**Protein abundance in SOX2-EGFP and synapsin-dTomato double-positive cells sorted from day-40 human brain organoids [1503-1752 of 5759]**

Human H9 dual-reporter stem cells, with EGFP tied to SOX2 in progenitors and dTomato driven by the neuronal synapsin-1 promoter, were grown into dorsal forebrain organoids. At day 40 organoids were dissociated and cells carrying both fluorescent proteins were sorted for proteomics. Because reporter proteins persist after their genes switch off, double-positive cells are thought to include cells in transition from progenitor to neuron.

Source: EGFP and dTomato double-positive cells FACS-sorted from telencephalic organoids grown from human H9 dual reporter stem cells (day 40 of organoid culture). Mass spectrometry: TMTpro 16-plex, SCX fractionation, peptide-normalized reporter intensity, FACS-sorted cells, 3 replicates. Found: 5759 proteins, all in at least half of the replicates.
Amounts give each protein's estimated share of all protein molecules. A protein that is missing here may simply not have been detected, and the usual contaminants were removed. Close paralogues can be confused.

MAPK3, Mitogen-activated protein kinase 3 — 0.017%
SH3GL1, Endophilin-A2 — 0.017%
QPRT, Nicotinate-nucleotide pyrophosphorylase [carboxylating] — 0.017%
TIAL1, Nucleolysin TIAR — 0.017%
NOLC1, Nucleolar and coiled-body phosphoprotein 1 — 0.017%
CSTF3, Cleavage stimulation factor subunit 3 — 0.017%
COA5, Cytochrome c oxidase assembly factor 5 — 0.017%
MAZ, Myc-associated zinc finger protein — 0.017%
LYRM2, LYR motif-containing protein 2 — 0.017%
XPNPEP1, Xaa-Pro aminopeptidase 1 — 0.017%
GSK3A, Glycogen synthase kinase-3 alpha — 0.017%
NDUFB6, NADH dehydrogenase [ubiquinone] 1 beta subcomplex subunit 6 — 0.017%
NDRG2, Protein NDRG2 — 0.017%
SON, Protein SON — 0.017%
VPS26A, Vacuolar protein sorting-associated protein 26A — 0.017%
NDUFS2, NADH dehydrogenase [ubiquinone] iron-sulfur protein 2, mitochondrial — 0.017%
ZC3H15, Zinc finger CCCH domain-containing protein 15 — 0.017%
CUL1, Cullin-1 — 0.017%
RABL3, Rab-like protein 3 — 0.016%
IVD, Isovaleryl-CoA dehydrogenase, mitochondrial — 0.016%
CHERP, Calcium homeostasis endoplasmic reticulum protein — 0.016%
CAPN1, Calpain-1 catalytic subunit — 0.016%
GALK1, Galactokinase — 0.016%
PCP4, Calmodulin regulator protein PCP4 — 0.016%
OGT, UDP-N-acetylglucosamine--peptide N-acetylglucosaminyltransferase 110 kDa subunit — 0.016%
PLD3, 5'-3' exonuclease PLD3 — 0.016%
MRPL1, Large ribosomal subunit protein uL1m — 0.016%
DRG1, Developmentally-regulated GTP-binding protein 1 — 0.016%
MAPRE3, Microtubule-associated protein RP/EB family member 3 — 0.016%
PRRC1, Protein PRRC1 — 0.016%
RSF1, Remodeling and spacing factor 1 — 0.016%
TMED9, Transmembrane emp24 domain-containing protein 9 — 0.016%
MSH6, DNA mismatch repair protein Msh6 — 0.016%
SEC24C, Protein transport protein Sec24C — 0.016%
PAK1, Serine/threonine-protein kinase PAK 1 — 0.016%
RAB8A, Ras-related protein Rab-8A — 0.016%
HDLBP, Vigilin — 0.016%
STX1B, Syntaxin-1B — 0.016%
UBE2D1, Ubiquitin-conjugating enzyme E2 D1 — 0.016%
TRMT112, Multifunctional methyltransferase subunit TRM112-like protein — 0.016%
BPNT1, 3'(2'),5'-bisphosphate nucleotidase 1 — 0.016%
THOP1, Thimet oligopeptidase — 0.016%
CNOT3, CCR4-NOT transcription complex subunit 3 — 0.016%
CNP, 2',3'-cyclic-nucleotide 3'-phosphodiesterase — 0.016%
NFYC, Nuclear transcription factor Y subunit gamma — 0.016%
IPO7, Importin-7 — 0.016%
NELFA, Negative elongation factor A — 0.016%
TCEAL4, Transcription elongation factor A protein-like 4 — 0.016%
UFL1, E3 UFM1-protein ligase 1 — 0.016%
SARM1, NAD(+) hydrolase SARM1 — 0.016%
GSS, Glutathione synthetase — 0.016%
POMK, Protein O-mannose kinase — 0.016%
NUDT16L1, Tudor-interacting repair regulator protein — 0.016%
GDAP1L1, Ganglioside-induced differentiation-associated protein 1-like 1 — 0.016%
RBM42, RNA-binding protein 42 — 0.016%
ALDH18A1, Delta-1-pyrroline-5-carboxylate synthase — 0.016%
MRPS6, Small ribosomal subunit protein bS6m — 0.016%
TIMM44, Mitochondrial import inner membrane translocase subunit TIM44 — 0.016%
PAXX, Protein PAXX — 0.016%
ALDH4A1, Delta-1-pyrroline-5-carboxylate dehydrogenase, mitochondrial — 0.016%
NLN, Neurolysin, mitochondrial — 0.016%
FIP1L1, Pre-mRNA 3'-end-processing factor FIP1 — 0.016%
THOC3, THO complex subunit 3 — 0.016%
SGPL1, Sphingosine-1-phosphate lyase 1 — 0.016%
UPF3B, Regulator of nonsense transcripts 3B — 0.016%
NAMPT, Nicotinamide phosphoribosyltransferase — 0.016%
CTNNB1, Catenin beta-1 — 0.016%
MCRIP1, Mapk-regulated corepressor-interacting protein 1 — 0.016%
RTCA, RNA 3'-terminal phosphate cyclase — 0.016%
MAP4K4, Mitogen-activated protein kinase kinase kinase kinase 4 — 0.016%
LHPP, Phospholysine phosphohistidine inorganic pyrophosphate phosphatase — 0.016%
MTAP, S-methyl-5'-thioadenosine phosphorylase — 0.016%
FAM168A, Protein FAM168A — 0.016%
ELAVL4, ELAV-like protein 4 — 0.016%
LIG3, DNA ligase 3 — 0.016%
APOO, MICOS complex subunit MIC26 — 0.016%
HIBCH, 3-hydroxyisobutyryl-CoA hydrolase, mitochondrial — 0.016%
SCAF4, SR-related and CTD-associated factor 4 — 0.016%
ACP2, Lysosomal acid phosphatase — 0.016%
SGTB, Small glutamine-rich tetratricopeptide repeat-containing protein beta — 0.016%
GUK1, Guanylate kinase — 0.016%
ERGIC1, Endoplasmic reticulum-Golgi intermediate compartment protein 1 — 0.016%
POLR2A, DNA-directed RNA polymerase II subunit RPB1 — 0.016%
TIMM10, Mitochondrial import inner membrane translocase subunit Tim10 — 0.016%
AP2B1, AP-2 complex subunit beta — 0.016%
ARMT1, Damage-control phosphatase ARMT1 — 0.016%
PPM1B, Protein phosphatase 1B — 0.016%
LIMD2, LIM domain-containing protein 2 — 0.016%
LMAN1, Protein ERGIC-53 — 0.016%
WDR77, Methylosome protein WDR77 — 0.016%
MRPS26, Small ribosomal subunit protein mS26 — 0.016%
NHLRC2, NHL repeat-containing protein 2 — 0.016%
CAP2, Adenylyl cyclase-associated protein 2 — 0.016%
DFFA, DNA fragmentation factor subunit alpha — 0.015%
UCHL3, Ubiquitin carboxyl-terminal hydrolase isozyme L3 — 0.015%
MMUT, Methylmalonyl-CoA mutase, mitochondrial — 0.015%
MRPL18, Large ribosomal subunit protein uL18m — 0.015%
ECI1, Enoyl-CoA delta isomerase 1, mitochondrial — 0.015%
TOX4, TOX high mobility group box family member 4 — 0.015%
SMIM13, Small integral membrane protein 13 — 0.015%
SNAP29, Synaptosomal-associated protein 29 — 0.015%
DRAP1, Dr1-associated corepressor — 0.015%
SRRM1, Serine/arginine repetitive matrix protein 1 — 0.015%
ZC3H18, Zinc finger CCCH domain-containing protein 18 — 0.015%
MTREX, Exosome RNA helicase MTR4 — 0.015%
PLS3, Plastin-3 — 0.015%
ABHD10, Palmitoyl-protein thioesterase ABHD10, mitochondrial — 0.015%
SAFB2, Scaffold attachment factor B2 — 0.015%
SUPT5H, Transcription elongation factor SPT5 — 0.015%
NOL7, U3 small nucleolar RNA-associated protein NOL7 — 0.015%
LDB1, LIM domain-binding protein 1 — 0.015%
TMED7, Transmembrane emp24 domain-containing protein 7 — 0.015%
ALKBH5, RNA demethylase ALKBH5 — 0.015%
IRF2BPL, Probable E3 ubiquitin-protein ligase IRF2BPL — 0.015%
DHCR7, 7-dehydrocholesterol reductase — 0.015%
FSD1, Fibronectin type III and SPRY domain-containing protein 1 — 0.015%
MVK, Mevalonate kinase — 0.015%
NAA15, N-alpha-acetyltransferase 15, NatA auxiliary subunit — 0.015%
ALDH1B1, Aldehyde dehydrogenase X, mitochondrial — 0.015%
RABIF, Guanine nucleotide exchange factor MSS4 — 0.015%
ABCF1, ATP-binding cassette sub-family F member 1 — 0.015%
CORO7, Coronin-7 — 0.015%
ARPIN, Arpin — 0.015%
HMBS, Porphobilinogen deaminase — 0.015%
LRRC40, Leucine-rich repeat-containing protein 40 — 0.015%
AIMP2, Aminoacyl tRNA synthase complex-interacting multifunctional protein 2 — 0.015%
NDUFB5, NADH dehydrogenase [ubiquinone] 1 beta subcomplex subunit 5, mitochondrial — 0.015%
SYF2, Pre-mRNA-splicing factor SYF2 — 0.015%
PIP4K2B, Phosphatidylinositol 5-phosphate 4-kinase type-2 beta — 0.015%
FN3KRP, Ketosamine-3-kinase — 0.015%
NCKAP1, Nck-associated protein 1 — 0.015%
GPHN, Gephyrin — 0.015%
NRBP1, Nuclear receptor-binding protein — 0.015%
GLDC, Glycine dehydrogenase (decarboxylating), mitochondrial — 0.015%
COPS3, COP9 signalosome complex subunit 3 — 0.015%
TPPP, Tubulin polymerization-promoting protein — 0.015%
ADPRS, ADP-ribosylhydrolase ARH3 — 0.015%
PCBD2, Pterin-4-alpha-carbinolamine dehydratase 2 — 0.015%
DNAJC7, DnaJ homolog subfamily C member 7 — 0.015%
CLASP2, CLIP-associating protein 2 — 0.015%
SS18, Protein SSXT — 0.015%
NAGK, N-acetyl-D-glucosamine kinase — 0.015%
RAB24, Ras-related protein Rab-24 — 0.015%
TMED4, Transmembrane emp24 domain-containing protein 4 — 0.015%
LYAR, Cell growth-regulating nucleolar protein — 0.015%
STOML2, Stomatin-like protein 2, mitochondrial — 0.015%
SAMM50, Sorting and assembly machinery component 50 homolog — 0.015%
STAU2, Double-stranded RNA-binding protein Staufen homolog 2 — 0.015%
DNPH1, 5-hydroxymethyl-dUMP N-hydrolase — 0.015%
GDPD1, Lysophospholipase D GDPD1 — 0.015%
FUBP3, Far upstream element-binding protein 3 — 0.015%
SNRNP27, U4/U6.U5 small nuclear ribonucleoprotein 27 kDa protein — 0.015%
NUDT2, Bis(5'-nucleosyl)-tetraphosphatase [asymmetrical] — 0.015%
GNG12, Guanine nucleotide-binding protein G(I)/G(S)/G(O) subunit gamma-12 — 0.015%
C1D, Nuclear nucleic acid-binding protein C1D — 0.015%
OXSR1, Serine/threonine-protein kinase OSR1 — 0.015%
CD2BP2, CD2 antigen cytoplasmic tail-binding protein 2 — 0.015%
TP53I3, Quinone oxidoreductase PIG3 — 0.015%
ASDURF, ASNSD1 upstream open reading frame protein — 0.015%
MEAF6, Chromatin modification-related protein MEAF6 — 0.015%
DHRS7, Dehydrogenase/reductase SDR family member 7 — 0.015%
ZYX, Zyxin — 0.015%
NDUFAF2, NADH dehydrogenase [ubiquinone] 1 alpha subcomplex assembly factor 2 — 0.015%
RAD21, Double-strand-break repair protein rad21 homolog — 0.015%
DDX18, ATP-dependent RNA helicase DDX18 — 0.015%
MT-CO2, Cytochrome c oxidase subunit 2 — 0.015%
FXR2, RNA-binding protein FXR2 — 0.015%
THEM6, Protein THEM6 — 0.015%
POFUT1, GDP-fucose protein O-fucosyltransferase 1 — 0.015%
PRCC, Proline-rich protein PRCC — 0.015%
PITHD1, PITH domain-containing protein 1 — 0.015%
NUDT1, Oxidized purine nucleoside triphosphate hydrolase — 0.015%
FSD1L, FSD1-like protein — 0.015%
SUPT6H, Transcription elongation factor SPT6 — 0.015%
DCTPP1, dCTP pyrophosphatase 1 — 0.015%
NUP54, Nucleoporin p54 — 0.015%
RBBP5, Retinoblastoma-binding protein 5 — 0.015%
UBE2G2, Ubiquitin-conjugating enzyme E2 G2 — 0.015%
RER1, Protein RER1 — 0.015%
PPP4R2, Serine/threonine-protein phosphatase 4 regulatory subunit 2 — 0.015%
PRKAR1A, cAMP-dependent protein kinase type I-alpha regulatory subunit — 0.015%
PRPF38B, Pre-mRNA-splicing factor 38B — 0.015%
SEH1L, Nucleoporin SEH1 — 0.015%
STMN2, Stathmin-2 — 0.015%
HSD17B12, Very-long-chain 3-oxoacyl-CoA reductase — 0.015%
RPE, Ribulose-phosphate 3-epimerase — 0.015%
BRIX1, Ribosome biogenesis protein BRX1 homolog — 0.015%
AP3S1, AP-3 complex subunit sigma-1 — 0.015%
ARHGAP35, Rho GTPase-activating protein 35 — 0.015%
DDA1, DET1- and DDB1-associated protein 1 — 0.015%
DCAKD, Dephospho-CoA kinase domain-containing protein — 0.015%
EIF2B3, Translation initiation factor eIF2B subunit gamma — 0.015%
GAR1, H/ACA ribonucleoprotein complex subunit 1 — 0.014%
ANKMY2, Ankyrin repeat and MYND domain-containing protein 2 — 0.014%
RAB5B, Ras-related protein Rab-5B — 0.014%
DNAJC19, Mitochondrial import inner membrane translocase subunit TIM14 — 0.014%
ATCAY, Caytaxin — 0.014%
RAD23A, UV excision repair protein RAD23 homolog A — 0.014%
CAMKV, CaM kinase-like vesicle-associated protein — 0.014%
RNH1, Ribonuclease inhibitor — 0.014%
LARP7, La-related protein 7 — 0.014%
MIX23, Protein MIX23 — 0.014%
SSR1, Translocon-associated protein subunit alpha — 0.014%
NUP214, Nuclear pore complex protein Nup214 — 0.014%
CLINT1, Clathrin interactor 1 — 0.014%
OGDH, 2-oxoglutarate dehydrogenase complex component E1 — 0.014%
MRPS30, Large ribosomal subunit protein mL65 — 0.014%
PUM1, Pumilio homolog 1 — 0.014%
GMPPB, Mannose-1-phosphate guanylyltransferase catalytic subunit beta — 0.014%
WASF1, Actin-binding protein WASF1 — 0.014%
RAD50, DNA repair protein RAD50 — 0.014%
ARIH1, E3 ubiquitin-protein ligase ARIH1 — 0.014%
NIFK, MKI67 FHA domain-interacting nucleolar phosphoprotein — 0.014%
POLB, DNA polymerase beta — 0.014%
SMC2, Structural maintenance of chromosomes protein 2 — 0.014%
FLYWCH2, FLYWCH family member 2 — 0.014%
IARS2, Isoleucine--tRNA ligase, mitochondrial — 0.014%
ACOT13, Acyl-coenzyme A thioesterase 13 — 0.014%
CCDC134, Coiled-coil domain-containing protein 134 — 0.014%
NXN, Nucleoredoxin — 0.014%
DCXR, L-xylulose reductase — 0.014%
ASNS, Asparagine synthetase [glutamine-hydrolyzing] — 0.014%
DPF2, Zinc finger protein ubi-d4 — 0.014%
EXOSC5, Exosome complex component RRP46 — 0.014%
PHIP, PH-interacting protein — 0.014%
FLOT1, Flotillin-1 — 0.014%
RAB6A, Ras-related protein Rab-6A — 0.014%
ARHGEF2, Rho guanine nucleotide exchange factor 2 — 0.014%
CALD1, Caldesmon — 0.014%
CTSA, Lysosomal protective protein — 0.014%
LYRM4, LYR motif-containing protein 4 — 0.014%
MGST3, Glutathione S-transferase 3, mitochondrial — 0.014%
CPT2, Carnitine O-palmitoyltransferase 2, mitochondrial — 0.014%
SIN3A, Paired amphipathic helix protein Sin3a — 0.014%
LETM1, Mitochondrial proton/calcium exchanger protein — 0.014%
UBXN4, UBX domain-containing protein 4 — 0.014%
CWC27, Spliceosome-associated protein CWC27 homolog — 0.014%
FMR1, Fragile X messenger ribonucleoprotein 1 — 0.014%
SZRD1, SUZ RNA-binding domain-containing — 0.014%
GABPA, GA-binding protein alpha chain — 0.014%
COMMD3, COMM domain-containing protein 3 — 0.014%
KBTBD11, Kelch repeat and BTB domain-containing protein 11 — 0.014%
SC5D, Lathosterol oxidase — 0.014%
MICOS13, MICOS complex subunit MIC13 — 0.014%
HYPK, Huntingtin-interacting protein K — 0.014%
VCL, Vinculin — 0.014%
SCFD1, Sec1 family domain-containing protein 1 — 0.014%
MAP2K1, Dual specificity mitogen-activated protein kinase kinase 1 — 0.014%
LAMP1, Lysosome-associated membrane glycoprotein 1 — 0.014%
TPP2, Tripeptidyl-peptidase 2 — 0.014%